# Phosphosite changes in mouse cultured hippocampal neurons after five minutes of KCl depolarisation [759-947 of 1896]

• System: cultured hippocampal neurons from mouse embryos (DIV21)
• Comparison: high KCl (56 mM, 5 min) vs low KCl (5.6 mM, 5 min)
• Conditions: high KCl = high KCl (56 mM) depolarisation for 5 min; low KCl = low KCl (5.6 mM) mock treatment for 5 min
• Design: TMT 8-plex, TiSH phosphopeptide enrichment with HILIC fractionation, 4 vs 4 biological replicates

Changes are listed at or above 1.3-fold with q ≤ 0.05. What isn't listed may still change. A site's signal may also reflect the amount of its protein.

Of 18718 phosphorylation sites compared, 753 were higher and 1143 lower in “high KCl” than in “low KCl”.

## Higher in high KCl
• Prpf6 S143, Pre-mRNA-processing factor 6 [Q91YR7] [1.8-fold]
• Vipas39 T21, Spermatogenesis-defective protein 39 homolog [Q8BGQ1] [1.8-fold]
• Exosc10 S636, Exosome component 10 [P56960] [1.8-fold]
• Prrc2c S1137, Protein PRRC2C [Q3TLH4] [1.8-fold]
• Dmxl2 T1397, DmX-like protein 2 [Q8BPN8] [1.8-fold]
• Ubr5 S2363, E3 ubiquitin-protein ligase UBR5 [Q80TP3] [1.8-fold]
• Rap1gap2 S555, Rap1 GTPase-activating protein 2 [Q5SVL6] [1.8-fold]
• Mctp1 S407, Multiple C2 and transmembrane domain-containing protein 1 [E9PV86] [1.8-fold]
• Ndrg1 S347, Protein NDRG1 [Q62433] [1.8-fold]
• Rbmxl1 S172, RNA binding motif protein, X-linked-like-1 [Q91VM5] [1.8-fold]
• Ubap2l T652, Ubiquitin-associated protein 2-like [Q80X50] [1.8-fold]
• Serbp1 S187, Plasminogen activator inhibitor 1 RNA-binding protein [Q9CY58] [1.8-fold]
• Znf830 S216, Zinc finger protein 830 [Q8R1N0] [1.8-fold]
• Pa2g4 S360, Proliferation-associated protein 2G4 [P50580] [1.8-fold]
• Map1b S1225, Microtubule-associated protein 1B [P14873] [1.8-fold]
• Bsn S1482, Protein bassoon [O88737] [1.8-fold]
• Phf3 S839, PHD finger protein 3 [B2RQG2] [1.8-fold]
• Hnrnpm S452, Heterogeneous nuclear ribonucleoprotein M [Q9D0E1] [1.7-fold]
• Pja2 S81, E3 ubiquitin-protein ligase Praja-2 [Q80U04] [1.7-fold]
• Lzts3 S524, Leucine zipper putative tumor suppressor 3 [A2AHG0] [1.7-fold]
• Eif4h S30, Eukaryotic translation initiation factor 4H [Q9WUK2] [1.7-fold]
• Nudt5 S6, ADP-sugar pyrophosphatase [Q9JKX6] [1.7-fold]
• Lrrc7 S1188, Leucine-rich repeat-containing protein 7 [Q80TE7] [1.7-fold]
• Ric8a S435, Chaperone Ric-8A [Q3TIR3] [1.7-fold]
• Ppp3cb S479, Serine/threonine-protein phosphatase [P48453] [1.7-fold]
• Shank1 S8, SH3 and multiple ankyrin repeat domains protein 1 [D3YZU1] [1.7-fold]
• Bsn S1108, Protein bassoon [O88737] [1.7-fold]
• Lrrc47 S430, Leucine-rich repeat-containing protein 47 [Q505F5] [1.7-fold]
• Hnrnpm S445, Heterogeneous nuclear ribonucleoprotein M [Q9D0E1] [1.7-fold]
• Snupn S37, Snurportin-1 [Q80W37] [1.7-fold]
• Clasp2 S413, CLIP-associating protein 2 [Q8BRT1] [1.7-fold]
• Akr7a2 S40, Aflatoxin B1 aldehyde reductase member 2 [Q8CG76] [1.7-fold]
• Ptpn2 S320, Tyrosine-protein phosphatase non-receptor type 2 [Q06180] [1.7-fold]
• Hcn2 S641, Potassium/sodium hyperpolarization-activated cyclic nucleotide-gated channel 2 [O88703] [1.7-fold]
• Magi2 S768, Membrane-associated guanylate kinase, WW and PDZ domain-containing protein 2 [Q9WVQ1] [1.7-fold]
• Gprin1 S345, G protein-regulated inducer of neurite outgrowth 1 [Q3UNH4] [1.7-fold]
• Srcin1 S1127, SRC kinase signaling inhibitor 1 [Q9QWI6] [1.7-fold]
• Ice1 S468, Little elongation complex subunit 1 [E9Q286] [1.7-fold]
• Bclaf1 S196, Bcl-2-associated transcription factor 1 [Q8K019] [1.7-fold]
• Sipa1l3 S286, Signal-induced proliferation-associated 1-like protein 3 [G3X9J0] [1.7-fold]
• Amph T260, Amphiphysin [Q7TQF7] [1.7-fold]
• Map1s S831, Microtubule-associated protein 1S [Q8C052] [1.7-fold]
• Scyl2 S622, SCY1-like protein 2 [Q8CFE4] [1.7-fold]
• Myt1l S343, Myelin transcription factor 1-like protein [P97500] [1.7-fold]
• Ophn1 S606, Oligophrenin-1 [Q99J31] [1.7-fold]
• Cacnb3 S464, Voltage-dependent L-type calcium channel subunit beta-3 [P54285] [1.7-fold]
• Enah S755, Protein enabled homolog [Q03173] [1.7-fold]
• Pvr S384, Poliovirus receptor [Q8K094] [1.7-fold]
• Dlgap2 S456, Disks large-associated protein 2 [Q8BJ42] [1.7-fold]
• C2cd2l S619, Phospholipid transfer protein C2CD2L [Q80X80] [1.7-fold]
• Arfgap2 S239, ADP-ribosylation factor GTPase-activating protein 2 [Q99K28] [1.7-fold]
• Shb S191, SH2 domain-containing adapter protein B [Q6PD21] [1.7-fold]
• Rnft2 S139, RING finger and transmembrane domain-containing protein 2 [Q3UF64] [1.7-fold]
• Dnttip2 S300, Deoxynucleotidyltransferase terminal-interacting protein 2 [Q8R2M2] [1.7-fold]
• Tmpo T216, Lamina-associated polypeptide 2, isoforms beta/delta/epsilon/gamma [Q61029-4] [1.7-fold]
• Bsn T1102, Protein bassoon [O88737] [1.7-fold]
• Upf2 S10, Regulator of nonsense transcripts 2 [A2AT37] [1.7-fold]
• Shroom2 S1089, Protein Shroom2 [A2ALU4] [1.7-fold]
• Pacs1 S527, Phosphofurin acidic cluster sorting protein 1 [Q8K212] [1.7-fold]
• Scaf11 S1144, SR-related CTD-associated factor 11 [E9PZM7] [1.7-fold]
• Kifap3 S60, Kinesin-associated protein 3 [P70188] [1.7-fold]
• Pclo S1149, Protein piccolo [Q9QYX7] [1.7-fold]
• Zc3h12c S225, Probable ribonuclease ZC3H12C [Q5DTV4] [1.7-fold]
• Trim28 S473, Transcription intermediary factor 1-beta [Q62318] [1.7-fold]
• Etl4 S1813, Sickle tail protein [E9QAU4] [1.7-fold]
• Frmd4a S362, FERM domain-containing protein 4A [Q8BIE6] [1.7-fold]
• Cdv3 S58, Protein CDV3 [Q4VAA2] [1.7-fold]
• Mapk3 T203, Mitogen-activated protein kinase [Q63844] [1.7-fold]
• Acap3 S384, Arf-GAP with coiled-coil, ANK repeat and PH domain-containing protein [A2ADA6] [1.7-fold]
• Rundc3a S436, RUN domain-containing protein 3A [O08576] [1.7-fold]
• Gad1 S81, Glutamate decarboxylase 1 [P48318] [1.7-fold]
• Pa2g4 S363, Proliferation-associated protein 2G4 [P50580] [1.7-fold]
• 0610010F05Rik S207, SANT and BTB domain regulator of CSR [Z4YM60] [1.7-fold]
• Ppfia4 S720, Liprin-alpha 4 [B8QI36] [1.7-fold]
• Map1a S1008, Microtubule-associated protein 1A [Q9QYR6] [1.7-fold]
• Dlgap4 T714, Disks large-associated protein 4 [B1AZP2] [1.7-fold]
• Bod1l S1242, Biorientation of chromosomes in cell division protein 1-like 1 [E9Q6J5] [1.7-fold]
• Bclaf1 T339, Bcl-2-associated transcription factor 1 [Q8K019] [1.7-fold]
• Map7d2 S756, MAP7 domain-containing protein 2 [A2AG50] [1.7-fold]
• Cenpv S6, Centromere protein V [Q9CXS4] [1.7-fold]
• Kalrn S1752, Kalirin [A2CG49] [1.7-fold]
• Prrc2c S841, Protein PRRC2C [Q3TLH4] [1.7-fold]
• Kcnma1 S728, Calcium-activated potassium channel subunit alpha-1 [Q08460] [1.7-fold]
• Ank2 S3792, Ankyrin-2 [Q8C8R3] [1.7-fold]
• Hecw2 S662, E3 ubiquitin-protein ligase HECW2 [Q6I6G8] [1.7-fold]
• Frmd4a S359, FERM domain-containing protein 4A [Q8BIE6] [1.7-fold]
• Rtn4 T171, Reticulon-4 [Q99P72] [1.7-fold]
• U2af2 S55, Splicing factor U2AF 65 kDa subunit [P26369] [1.7-fold]
• Hip1r S19, Huntingtin-interacting protein 1-related protein [Q9JKY5] [1.7-fold]
• Specc1l S140, Cytospin-A [Q2KN98] [1.7-fold]
• Hnrnpm S617, Heterogeneous nuclear ribonucleoprotein M [Q9D0E1] [1.7-fold]
• Camk2b S371, Calcium/calmodulin-dependent protein kinase type II subunit beta [P28652] [1.7-fold]
• Pitpnm3 S946, Membrane-associated phosphatidylinositol transfer protein 3 [Q3UHE1] [1.7-fold]
• Trrap S749, Transformation/transcription domain-associated protein [Q80YV3] [1.7-fold]

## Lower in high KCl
• Arhgap39 S362, Rho GTPase-activating protein 39 [P59281] [2-fold]
• Caskin1 S1244, Caskin-1 [Q6P9K8] [2-fold]
• Dact3 S483, Dapper homolog 3 [Q0PHV7] [2-fold]
• Grk5 S565, G protein-coupled receptor kinase 5 [Q8VEB1] [2-fold]
• Psd3 T1029, PH and SEC7 domain-containing protein 3 [Q2PFD7] [2-fold]
• Ppp1r37 S583, Protein phosphatase 1 regulatory subunit 37 [Q8BKR5] [2-fold]
• Palm T335, Paralemmin-1 [Q9Z0P4] [2-fold]
• Map7d2 S232, MAP7 domain-containing protein 2 [A2AG50] [2-fold]
• Map3k10 S489, Mitogen-activated protein kinase kinase kinase 10 [Q66L42] [1.9-fold]
• Pcdh19 S1134, Protocadherin-19 [Q80TF3] [1.9-fold]
• Tppp S19, Tubulin polymerization-promoting protein [Q7TQD2] [1.9-fold]
• Sipa1l1 T1190, Signal-induced proliferation-associated 1-like protein 1 [Q8C0T5] [1.9-fold]
• Rtn4 S686, Reticulon-4 [Q99P72] [1.9-fold]
• Syn1 S551, Synapsin-1 [O88935] [1.9-fold]
• Ildr2 S414, Immunoglobulin-like domain-containing receptor 2 [B5TVM2] [1.9-fold]
• Syngap1 S842, Ras/Rap GTPase-activating protein SynGAP [F6SEU4] [1.9-fold]
• Atxn2 S661, Ataxin-2 [O70305] [1.9-fold]
• Palm S108, Paralemmin-1 [Q9Z0P4] [1.9-fold]
• Rictor S1384, Rapamycin-insensitive companion of mTOR [Q6QI06] [1.9-fold]
• Dync1li2 S446, Cytoplasmic dynein 1 light intermediate chain 2 [Q6PDL0] [1.9-fold]
• Peak1 T536, Inactive tyrosine-protein kinase PEAK1 [Q69Z38] [1.9-fold]
• Tnks1bp1 S1131, 182 kDa tankyrase-1-binding protein [P58871] [1.9-fold]
• Cdkl5 S446, Cyclin-dependent kinase-like 5 [Q3UTQ8] [1.9-fold]
• Tiam1 S219, T-lymphoma invasion and metastasis-inducing protein 1 [Q60610] [1.9-fold]
• Cdkl5 S377, Cyclin-dependent kinase-like 5 [Q3UTQ8] [1.9-fold]
• Abi2 S190, Abl interactor 2 [P62484] [1.9-fold]
• Shank2 T770, SH3 and multiple ankyrin repeat domains protein 2 [Q80Z38] [1.9-fold]
• Grin2b S1284, Glutamate receptor ionotropic, NMDA 2B [Q01097] [1.9-fold]
• Ank1 S852, Ankyrin-1 [Q02357] [1.9-fold]
• Map1b S1293, Microtubule-associated protein 1B [P14873] [1.9-fold]
• Kif21a S1241, Kinesin-like protein [E9Q0J5] [1.9-fold]
• Lppr4 S37, Lipid phosphate phosphatase-related protein type 4 [A0A0G2JGY9] [1.9-fold]
• Plcg1 S1221, Phosphoinositide phospholipase C [Q62077] [1.9-fold]
• Kcnh7 T882, Voltage-gated inwardly rectifying potassium channel KCNH7 [Q9ER47] [1.9-fold]
• Hecw2 S443, E3 ubiquitin-protein ligase HECW2 [Q6I6G8] [1.9-fold]
• Prickle2 S572, Prickle-like protein 2 [Q80Y24] [1.9-fold]
• Usp32 S1416, Ubiquitin carboxyl-terminal hydrolase 32 [F8VPZ3] [1.9-fold]
• Brsk2 S440, Serine/threonine-protein kinase BRSK2 [Q69Z98] [1.9-fold]
• Cttnbp2 S279, Cortactin-binding protein 2 [B9EJA2] [1.9-fold]
• Prrc2a S1382, Protein PRRC2A [Q7TSC1] [1.9-fold]
• Eif3a S1149, Eukaryotic translation initiation factor 3 subunit A [P23116] [1.9-fold]
• Aak1 S668, AP2-associated protein kinase 1 [Q3UHJ0] [1.9-fold]
• Jph4 T569, Junctophilin-4 [Q80WT0] [1.9-fold]
• Pclo S1538, Protein piccolo [Q9QYX7] [1.9-fold]
• Map3k10 S714, Mitogen-activated protein kinase kinase kinase 10 [Q66L42] [1.9-fold]
• Dlgap3 S428, Disks large-associated protein 3 [Q6PFD5] [1.9-fold]
• Cdkl5 S714, Cyclin-dependent kinase-like 5 [Q3UTQ8] [1.9-fold]
• Map2 T1623, Microtubule-associated protein 2 [P20357] [1.9-fold]
• Shank1 S499 and/or S501, SH3 and multiple ankyrin repeat domains protein 1 [D3YZU1] [1.9-fold]
• Arhgap32 S935, Rho GTPase-activating protein 32 [Q811P8] [1.9-fold]
• Dcx S287, Neuronal migration protein doublecortin [O88809] [1.9-fold]
• Ankle2 S275, Ankyrin repeat and LEM domain-containing protein 2 [Q6P1H6] [1.9-fold]
• Cacnb4 T194, Voltage-dependent L-type calcium channel subunit beta-4 [Q8R0S4] [1.9-fold]
• Ralgps1 S435, Ras-specific guanine nucleotide-releasing factor RalGPS1 [A2AR50] [1.9-fold]
• Prrc2c T2625, Protein PRRC2C [Q3TLH4] [1.9-fold]
• Sphkap S1403, A-kinase anchor protein SPHKAP [Q6NSW3] [1.9-fold]
• Pclo S345, Protein piccolo [Q9QYX7] [1.9-fold]
• Fbxo42 S393, F-box only protein 42 [Q6PDJ6] [1.9-fold]
• Caskin1 S728, Caskin-1 [Q6P9K8] [1.9-fold]
• Tnks1bp1 S178, 182 kDa tankyrase-1-binding protein [P58871] [1.9-fold]
• Lppr4 S688, Lipid phosphate phosphatase-related protein type 4 [A0A0G2JGY9] [1.9-fold]
• Slc12a5 S1044, Solute carrier family 12 member 5 [Q91V14] [1.9-fold]
• Ttll7 S666, Tubulin polyglutamylase TTLL7 [A4Q9F0] [1.9-fold]
• Zyx S336, Zyxin [Q62523] [1.9-fold]
• Nav1 S314, Neuron navigator 1 [Q8CH77] [1.9-fold]
• Gria2 Y876, Glutamate receptor 2 [P23819] [1.9-fold]
• Elfn2 S639, Protein phosphatase 1 regulatory subunit 29 [Q68FM6] [1.9-fold]
• Lmtk2 S603, Serine/threonine-protein kinase LMTK2 [Q3TYD6] [1.9-fold]
• Mtcl1 T1669, Microtubule cross-linking factor 1 [Q3UHU5] [1.9-fold]
• Gramd1b S274, Protein Aster-B [Q80TI0] [1.9-fold]
• Lppr4 S627, Lipid phosphate phosphatase-related protein type 4 [A0A0G2JGY9] [1.9-fold]
• Cdkl5 S407, Cyclin-dependent kinase-like 5 [Q3UTQ8] [1.9-fold]
• Shank1 S898, SH3 and multiple ankyrin repeat domains protein 1 [D3YZU1] [1.9-fold]
• Abl2 S632, Non-specific protein-tyrosine kinase [Q4JIM5] [1.9-fold]
• Prickle2 S526, Prickle-like protein 2 [Q80Y24] [1.9-fold]
• Adcy5 T62, Adenylate cyclase type 5 [P84309] [1.9-fold]
• Ppp1r9a S17, Neurabin-2 [H3BJD6] [1.9-fold]
• Fam120c S436, Constitutive coactivator of PPAR-gamma-like protein 2 [Q8C3F2] [1.9-fold]
• Snap91 T317, Clathrin coat assembly protein AP180 [Q61548] [1.9-fold]
• Smpd3 T277, Sphingomyelin phosphodiesterase 3 [Q9JJY3] [1.9-fold]
• Irs1 S1074, Insulin receptor substrate 1 [P35569] [1.9-fold]
• Slc12a5 S955, Solute carrier family 12 member 5 [Q91V14] [1.9-fold]
• Map1b T1297, Microtubule-associated protein 1B [P14873] [1.9-fold]
• Dennd4b T1050, DENN domain-containing protein 4B [Q3U1Y4] [1.9-fold]
• Map1s S812, Microtubule-associated protein 1S [Q8C052] [1.9-fold]
• Bsn S435, Protein bassoon [O88737] [1.9-fold]
• Cnnm1 S933, Metal transporter CNNM1 [Q0GA42] [1.9-fold]
• Tiam1 T325, T-lymphoma invasion and metastasis-inducing protein 1 [Q60610] [1.8-fold]
• Dlg2 T638, Disks large homolog 2 [Q91XM9] [1.8-fold]
• Ranbp1 S199, Ran-specific GTPase-activating protein [P34022] [1.8-fold]
• Psd3 S383, PH and SEC7 domain-containing protein 3 [Q2PFD7] [1.8-fold]
• Flrt3 S632, Leucine-rich repeat transmembrane protein FLRT3 [Q8BGT1] [1.8-fold]
• Slc12a2 T223, Solute carrier family 12 member 2 [P55012] [1.8-fold]
• Sipa1l1 S1249, Signal-induced proliferation-associated 1-like protein 1 [Q8C0T5] [1.8-fold]
• Agap2 S821, Arf-GAP with GTPase, ANK repeat and PH domain-containing protein 2 [Q3UHD9] [1.8-fold]